Title: Arabidopsis thaliana At2g40730, CTEXP [AT2G40730]

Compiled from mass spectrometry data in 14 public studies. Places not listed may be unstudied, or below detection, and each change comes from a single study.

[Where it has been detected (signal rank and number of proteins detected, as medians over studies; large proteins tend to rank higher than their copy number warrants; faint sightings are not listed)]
- cell suspension culture  no. 1500 of 4800 (1 study)
- embryo  no. 1200 of 1900 (1 study)
- leaf epidermis (Arabidopsis thaliana with Fusarium graminearum)  no. 1900 of 3600 (1 study)
- root  no. 2900 of 7600 (3 studies, 2600 to 4200)
- seedling  no. 2500 of 5000 (7 studies, 2000 to 2700)
- leaf  no. 2400 of 4300 (1 study)
- shoot  no. 3200 of 6100 (2 studies, 3100 to 3400)

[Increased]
- carbon starvation vs control with carbon, in atg5 knockout [Arabidopsis thaliana plants]: 5.2x (n=4)
- nitrogen starvation vs control with nitrogen, in atg5 knockout [Arabidopsis thaliana plants]: 3.7x (n=4)
- nitrogen starvation vs control with nitrogen, in atg7 knockout [Arabidopsis thaliana plants]: 1.7x (n=4)

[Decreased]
- 48 h white light vs 0 h (etiolated) [whole seedlings of Arabidopsis thaliana Col-0 grown 3 days in the dark]: 2.2x (n=3)
- 72 h white light vs 0 h (etiolated) [whole seedlings of Arabidopsis thaliana Col-0 grown 3 days in the dark]: 2x (n=3)
- 96 h white light vs 0 h (etiolated) [whole seedlings of Arabidopsis thaliana Col-0 grown 3 days in the dark]: 2.1x (n=3)
- carbon starvation vs control with carbon [Arabidopsis thaliana Col-0 plants]: 4.7x (n=4)